== At3g12130, Zinc finger CCCH domain-containing protein 36 in Arabidopsis thaliana ==

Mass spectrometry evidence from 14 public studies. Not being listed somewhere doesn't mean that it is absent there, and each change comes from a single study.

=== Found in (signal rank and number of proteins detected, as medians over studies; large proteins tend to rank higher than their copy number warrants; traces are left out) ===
  whole plant [rank 2500 of 10000 (1 study)]
  mature pollen [rank 1800 of 3700 (1 study)]
  seedling [rank 3100 of 5600 (4 studies, 2700 to 4400)]
  cultured cells [rank 3000 of 4700 (2 studies, 1500 to 4400)]
  cell suspension culture [rank 3200 of 4800 (1 study)]
  seed [rank 4400 of 7800 (1 study)]

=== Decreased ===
  imbibed (48 h) vs after-ripened seeds, monosomal fraction [seeds of Arabidopsis thaliana accession Cvi-0]: 2.8× (n=3)
  Cvi-0 vs Col-0, imbibed seeds, monosomal fraction [seeds of Arabidopsis thaliana accession Cvi-0 vs seeds of Arabidopsis thaliana accession Col-0]: 3.4× (n=3)
  nitrogen starvation vs control with nitrogen [Arabidopsis thaliana Col-0 plants]: 1.9× (n=4)

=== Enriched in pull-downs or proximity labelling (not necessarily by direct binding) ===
  AtGRP7 RNA-bait pull-down vs empty beads [pull-downs with beads from nucleoplasmic protein extract of Arabidopsis thaliana]: 3.2× (n=4)
  GFP-FREE1 pull-down vs GFP alone [anti-GFP pull-downs from Arabidopsis thaliana seedlings]: quantified only in GFP-FREE1 (n=3)